# Mus musculus Acetyl-CoA acetyltransferase, mitochondrial (Acat1) [Q8QZT1] (entries 1 to 206 of 619)

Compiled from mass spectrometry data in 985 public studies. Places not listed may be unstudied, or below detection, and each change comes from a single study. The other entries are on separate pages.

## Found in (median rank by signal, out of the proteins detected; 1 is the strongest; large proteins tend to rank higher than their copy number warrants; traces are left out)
- kidney tubules [#42 of 6100 (2 studies, 36 to 49)]
- Purkinje cells [#29 of 2600 (1 study)]
- kidney [#56 of 4600 (29 studies, middle half 41 to 110)]
- late 2-cell embryo [#60 of 5200 (2 studies, 60 to 61)]
- late 1-cell embryo [#63 of 5200 (2 studies, 59 to 67)]
- Y1 cells [#53 of 3400 (1 study)]
- gastric epithelial cells [#63 of 4400 (1 study)]
- brown adipose tissue [#60 of 3800 (12 studies, middle half 48 to 68)]
- mini-oocytes [#77 of 6000 (1 study)]
- heart infarct border zone [#54 of 2900 (1 study)]
- hepatocytes [#65 of 3900 (5 studies, 25 to 460)]
- colon epithelium (Mus musculus with Citrobacter rodentium) [#84 of 6300 (1 study)]
- left atrium [#78 of 5300 (2 studies, 65 to 90)]
- right atrium [#81 of 5500 (2 studies, 71 to 91)]
- right ventricle [#78 of 4800 (4 studies, 46 to 93)]
- adipose tissue [#91 of 6500 (1 study)]
- mixed forebrain culture [#66 of 3300 (1 study)]
- left ventricle [#83 of 4600 (7 studies, 24 to 96)]
- sperm [#80 of 4200 (3 studies, 59 to 150)]
- submandibular gland [#77 of 3900 (1 study)]
- sublingual gland [#78 of 3900 (1 study)]
- heart left ventricle [#64 of 2500 (8 studies, middle half 43 to 86)]
- liver [#84 of 4300 (99 studies, middle half 60 to 120)]
- stomach [#110 of 7700 (3 studies, 100 to 290)]
- cardiomyocytes [#53 of 1600 (4 studies, 44 to 130)]
- heart [#78 of 3300 (40 studies, middle half 59 to 95)]
- primary neurons [#100 of 5000 (2 studies, 89 to 110)]
- kidney cortex [#59 of 1700 (2 studies, 25 to 93)]
- MII oocytes [#90 of 3800 (4 studies, 60 to 160)]
- full-grown oocytes [#83 of 3200 (2 studies, 58 to 110)]
- colon epithelial cells [#100 of 4700 (5 studies, 45 to 660)]
- dentate gyrus [#91 of 3800 (2 studies, 81 to 100)]
- hippocampal neurons [#130 of 7300 (2 studies, 36 to 230)]
- germinal vesicle oocytes [#98 of 3800 (2 studies, 89 to 110)]
- cortical neurons (Mus musculus with West Nile virus) [#120 of 4800 (1 study)]
- pancreatic islets [#130 of 5500 (7 studies, 85 to 160)]
- skeletal muscle fibers [#71 of 1700 (2 studies, 69 to 73)]
- prefrontal cortex [#130 of 5600 (4 studies, 110 to 220)]
- gonadal adipose tissue [#140 of 6400 (1 study)]
- 1-cell embryo [#80 of 2000 (2 studies, 62 to 99)]
- olfactory bulb [#110 of 3600 (3 studies, 110 to 440)]
- primary hepatocytes [#130 of 4900 (2 studies, 66 to 190)]
- subcutaneous white adipose tissue [#140 of 6100 (3 studies, 120 to 240)]
- type II pneumocytes [#75 of 1600 (1 study)]
- cortical neurons [#140 of 4900 (9 studies, middle half 75 to 160)]
- blastocyst [#130 of 4200 (5 studies, 70 to 190)]
- brainstem [#120 of 3300 (1 study)]
- kidney glomerulus [#190 of 8800 (1 study)]
- striatum [#140 of 4700 (11 studies, middle half 130 to 210)]
- thoracic aorta [#140 of 4400 (2 studies, 62 to 220)]
- 8-cell embryo [#92 of 1900 (4 studies, 62 to 120)]
- spinal cord stem cell cultures [#150 of 4900 (1 study)]
- 4-cell embryo [#88 of 1700 (4 studies, 58 to 99)]
- colon absorptive progenitor cells [#87 of 1600 (1 study)]
- intestinal epithelial cells [#180 of 7300 (1 study)]
- colon enterocytes [#85 of 1500 (1 study)]
- glomerulus [#140 of 4200 (5 studies, 110 to 160)]
- morula [#110 of 2400 (4 studies, 60 to 300)]
- ventral tegmental area [#130 of 3200 (1 study)]
- circle of Willis [#140 of 4000 (1 study)]
- cortical cultures (Mus musculus with Human alphaherpesvirus 1) [#150 of 4100 (1 study)]
- visceral adipose tissue [#180 of 6300 (2 studies, 130 to 240)]
- diaphragm [#180 of 6100 (1 study)]
- cortical thymic epithelial cells [#130 of 2900 (1 study)]
- lung fibroblasts [#200 of 7100 (1 study)]
- 2-cell embryo [#100 of 1800 (2 studies, 100 to 110)]
- embryonic cerebral cortex [#190 of 6200 (2 studies, 180 to 200)]
- large intestine [#210 of 7300 (1 study)]
- muscle [#140 of 3500 (3 studies, 100 to 280)]
- extensor digitorum longus muscle [#140 of 3400 (2 studies, 100 to 180)]
- astrocytes [#210 of 6800 (2 studies, 80 to 330)]
- corpus callosum [#180 of 5100 (2 studies, 170 to 190)]
- oocytes [#110 of 2000 (9 studies, middle half 48 to 120)]
- metaphase II oocytes [#100 of 1600 (1 study)]
- forebrain [#170 of 4700 (2 studies, 110 to 240)]
- cultured hippocampal neurons [#170 of 4400 (1 study)]
- subcutaneous adipose tissue [#200 of 6200 (2 studies, 140 to 270)]
- lung adenocarcinoma cells [#190 of 5500 (1 study)]
- cancer-associated fibroblasts [#190 of 5500 (1 study)]
- soleus muscle [#150 of 3500 (8 studies, middle half 100 to 160)]
- alveolar type 2 cells [#160 of 3700 (1 study)]
- spinal cord [#150 of 3300 (6 studies, 70 to 270)]
- pancreatic beta cells [#140 of 2700 (2 studies, 27 to 260)]
- muscle-tendon junction [#160 of 3400 (1 study)]
- thalamus [#200 of 5200 (2 studies, 160 to 240)]
- neuroblastoma tumor [#250 of 8200 (2 studies, 190 to 320)]
- dorsal root ganglion [#250 of 7900 (3 studies, 230 to 260)]
- liver-recruited macrophages [#200 of 4600 (1 study)]
- dorsal root ganglion macrophages [#120 of 1900 (1 study)]
- back skin [#180 of 3600 (1 study)]
- hippocampus [#190 of 4100 (49 studies, middle half 170 to 220)]
- colon crypt stem cells [#120 of 1600 (1 study)]
- midbrain [#210 of 5100 (1 study)]
- orthotopic ovarian tumor [#92 of 930 (1 study)]
- skeletal muscle [#170 of 3000 (16 studies, middle half 150 to 240)]
- nucleus accumbens [#130 of 1700 (4 studies, 120 to 140)]
- ovary [#260 of 6900 (2 studies, 180 to 340)]
- cortico-hippocampal neurons [#200 of 3800 (1 study)]
- gonadal white adipocytes [#280 of 7600 (1 study)]
- neural retina [#260 of 6200 (2 studies, 240 to 270)]
- brain [#220 of 4300 (47 studies, middle half 170 to 280)]
- osteoclasts [#200 of 3400 (1 study)]
- Hoxb8-FL cells [#180 of 2600 (1 study)]
- small intestine [#250 of 5200 (3 studies, 58 to 350)]
- cardiac outflow tract [#270 of 6200 (1 study)]
- aortic root [#170 of 2400 (1 study)]
- epididymal white adipose tissue [#240 of 4800 (5 studies, 91 to 360)]
- cerebral cortex [#230 of 4400 (16 studies, middle half 200 to 430)]
- cecum [#230 of 4200 (1 study)]
- small intestine epithelium [#230 of 4200 (2 studies, 210 to 250)]
- marginal zone B cells [#250 of 4900 (1 study)]
- splenic marginal zone B cells [#250 of 4900 (1 study)]
- middle cerebral artery [#120 of 1100 (1 study)]
- rectus femoris muscle [#180 of 2700 (1 study)]
- hepatoma cells [#330 of 8600 (1 study)]
- aorta [#190 of 2800 (6 studies, 130 to 540)]
- thymus [#320 of 7800 (3 studies, 270 to 470)]
- MIN6 cells [#270 of 5600 (2 studies, 200 to 340)]
- motor cortex [#170 of 2100 (1 study)]
- round spermatids [#290 of 6100 (2 studies, 200 to 380)]
- testis [#260 of 5200 (9 studies, middle half 240 to 300)]
- mesangial cells [#220 of 3500 (1 study)]
- peritoneal mast cells [#260 of 4700 (1 study)]
- distal colon [#290 of 6000 (1 study)]
- colon secretory progenitor cells [#130 of 1100 (1 study)]
- cerebellum [#230 of 3500 (12 studies, middle half 170 to 320)]
- trachea [#140 of 1300 (1 study)]
- ventral mesencephalon [#150 of 1500 (1 study)]
- flexor digitorum brevis muscle [#160 of 1700 (1 study)]
- tibialis anterior muscle [#170 of 1900 (4 studies, 110 to 300)]
- forebrain excitatory neurons [#260 of 4700 (1 study)]
- tendon [#210 of 3000 (2 studies, 200 to 230)]
- medial forebrain bundle [#150 of 1500 (1 study)]
- 3T3-L1 adipocytes [#220 of 3000 (1 study)]
- cortex [#200 of 2500 (5 studies, 170 to 380)]
- spleen B cells [#310 of 5900 (2 studies, 280 to 340)]
- lung tumor [#280 of 5000 (2 studies, 110 to 460)]
- spleen T cells [#230 of 3300 (1 study)]
- caudate putamen [#160 of 1500 (1 study)]
- frontal cortex [#260 of 4200 (3 studies, 88 to 530)]
- proximal colon [#320 of 5900 (1 study)]
- NCU10K cells [#250 of 3600 (1 study)]
- TtT/GF cells [#180 of 2000 (1 study)]
- kidney (Mus musculus with Mouse kidney parvovirus) [#190 of 2100 (1 study)]
- brain endothelial cells [#230 of 3100 (7 studies, 81 to 340)]
- reprogrammed hepatocytes [#260 of 3800 (1 study)]
- gastrocnemius muscle [#200 of 2300 (8 studies, middle half 160 to 260)]
- Neuro-2a cells [#310 of 5200 (4 studies, 170 to 660)]
- B cells [#330 of 6000 (3 studies, 260 to 1100)]
- inhibitory forebrain neurons [#260 of 3800 (1 study)]
- KPK cells [#260 of 3700 (1 study)]
- fibroblasts [#340 of 6400 (2 studies, 330 to 360)]
- NSC-34 cells [#340 of 6300 (1 study)]
- hippocampal slice culture [#180 of 1800 (1 study)]
- forepaw [#260 of 3500 (1 study)]
- lineage-negative bone marrow cells [#270 of 4000 (1 study)]
- splenic red pulp macrophages [#350 of 6400 (1 study)]
- hippocampal CA pyramidal cell layer [#270 of 3800 (1 study)]
- hypothalamus [#270 of 3900 (9 studies, middle half 170 to 300)]
- fetal liver HSPCs [#270 of 3800 (1 study)]
- kidney abscess (Mus musculus with Staphylococcus aureus) [#200 of 2100 (1 study)]
- superior mesenteric artery [#220 of 2400 (1 study)]
- E0771 cells [#350 of 6000 (1 study)]
- KP-1 cells [#270 of 3600 (1 study)]
- liver endothelial cells [#290 of 4100 (1 study)]
- paw skin [#380 of 6900 (2 studies, 370 to 380)]
- RAW264.7 cells [#280 of 3800 (6 studies, 220 to 660)]
- IMG microglial cells [#400 of 7700 (2 studies, 380 to 430)]
- suprachiasmatic nucleus [#180 of 1500 (1 study)]
- lung [#330 of 5000 (22 studies, middle half 190 to 460)]
- spinal cord neural stem cells [#340 of 5400 (1 study)]
- hematopoietic progenitor cells [#380 of 6600 (1 study)]
- J774A.1 cells [#360 of 5900 (1 study)]
- preosteoclasts [#350 of 5600 (1 study)]
- jejunum [#320 of 4500 (4 studies, 260 to 870)]
- spermatocytes [#400 of 7000 (1 study)]
- hematopoietic stem cells [#190 of 1500 (3 studies, 140 to 220)]
- induced regulatory T cells [#290 of 3800 (1 study)]
- quadriceps muscle [#270 of 3100 (3 studies, 170 to 270)]
- skin fibroblasts [#360 of 5400 (1 study)]
- microglia [#360 of 5600 (10 studies, middle half 250 to 660)]
- glomerular endothelial cells [#310 of 4000 (1 study)]
- triceps brachii muscle [#220 of 2000 (1 study)]
- sciatic nerve [#360 of 5500 (6 studies, 270 to 1100)]
- abscess interface (Mus musculus with Staphylococcus aureus) [#230 of 2200 (1 study)]
- intestine [#390 of 6000 (4 studies, 180 to 430)]
- liver sinusoidal endothelial cells [#410 of 6500 (1 study)]
- peritoneal macrophages [#430 of 6800 (1 study)]
- preMegE bone marrow progenitors [#340 of 4200 (1 study)]
- bone marrow inflammatory monocytes [#430 of 6700 (1 study)]
- bEnd.3 cells [#390 of 5300 (2 studies, 290 to 480)]
- lacrimal gland [#200 of 1500 (1 study)]
- seminal vesicle [#120 of 560 (1 study)]
- spermatogonia [#410 of 5900 (2 studies, 390 to 430)]
- small mesenteric artery [#170 of 1100 (1 study)]
- blood basophils [#320 of 3700 (1 study)]
- cardiac endothelial cells [#250 of 2100 (1 study)]
- cortical cultures [#280 of 2700 (2 studies, 150 to 410)]
- CD4+ T cells [#430 of 6100 (9 studies, middle half 280 to 450)]
- colon [#320 of 3400 (11 studies, middle half 270 to 390)]
- retina [#310 of 3100 (15 studies, middle half 200 to 360)]
- EpH4 cells [#240 of 1800 (1 study)]
- Th2 cells [#470 of 7200 (2 studies, 240 to 700)]
- GT1-7 cells [#340 of 3700 (1 study)]
- cortical astrocytes [#350 of 3900 (2 studies, 250 to 450)]
- glomeruli [#560 of 9700 (1 study)]